== Gamma-aminobutyric acid type B receptor subunit 2 (Gabbr2), Rattus norvegicus [O88871] ==

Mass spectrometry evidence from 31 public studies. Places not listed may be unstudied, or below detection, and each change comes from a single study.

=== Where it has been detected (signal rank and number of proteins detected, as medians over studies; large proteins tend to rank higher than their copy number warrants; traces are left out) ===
- medial prefrontal cortex	no. 580 of 4500 (1 study)
- frontal cortex	no. 990 of 5800 (2 studies, 840 to 1100)
- cerebellum molecular layer	no. 1100 of 5100 (1 study)
- spinal cord	no. 1300 of 6200 (3 studies, 420 to 3100)
- lateral septum	no. 1100 of 3800 (1 study)
- medial amygdala	no. 1200 of 4500 (1 study)
- nucleus accumbens	no. 1500 of 5900 (2 studies, 1300 to 1600)
- neocortex	no. 1100 of 3300 (1 study)
- cerebral cortex	no. 1200 of 3900 (1 study)
- hippocampus	no. 1500 of 4600 (8 studies, middle half 1100 to 1600)
- cerebellar white matter	no. 1700 of 4900 (1 study)
- brain	no. 1600 of 3300 (7 studies, 1200 to 2300)
- cortical neurons	no. 2900 of 4700 (1 study)
- INS-1E cells	no. 6600 of 10000 (1 study)

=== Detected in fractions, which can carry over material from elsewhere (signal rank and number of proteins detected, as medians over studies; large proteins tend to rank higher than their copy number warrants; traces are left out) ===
- frontal cortex, synaptosomes	no. 570 of 6700 (1 study)
- hippocampus, synaptoneurosomes	no. 570 of 3800 (1 study)

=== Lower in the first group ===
- membrane-enriched fraction of rat L6 myoblast cell line differentiated into myotubes; 7-day myotubes vs undifferentiated myoblasts: 1.6x (n=3)

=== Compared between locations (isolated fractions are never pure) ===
- Rattus norvegicus brain; synaptic vesicle fraction vs synaptosome fraction: 3.3x lower (n=3)
- Rattus norvegicus; liver vs brain: quantified only in brain (n=8, technical repeats)

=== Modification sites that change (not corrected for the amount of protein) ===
- S775 phosphorylation (O88871): differentiated rat L6 myotubes; hyperosmotic stress vs untreated: 1.8x lower (n=3)
- S778 phosphorylation (O88871): differentiated rat L6 myotubes; hyperosmotic stress vs untreated: 1.7x lower (n=3)